Title: acp6 Acid phosphatase 6, lysophosphatidic in Danio rerio

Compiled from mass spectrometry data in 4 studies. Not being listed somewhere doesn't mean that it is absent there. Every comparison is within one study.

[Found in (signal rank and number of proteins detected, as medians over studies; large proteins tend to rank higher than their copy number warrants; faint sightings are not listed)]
- ventricle — no. 1200 of 5000 (1 study)
- PAC2 cells — no. 1500 of 6400 (1 study)
- atrium — no. 1900 of 5300 (1 study)
- sperm — no. 2600 of 4700 (1 study)
- liver — no. 2900 of 5200 (1 study)

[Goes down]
- zebrafish PAC2 embryonic cell line cultured cells; day 28 (late stationary phase) vs day 4 (early exponential phase): 1.6× (n=3)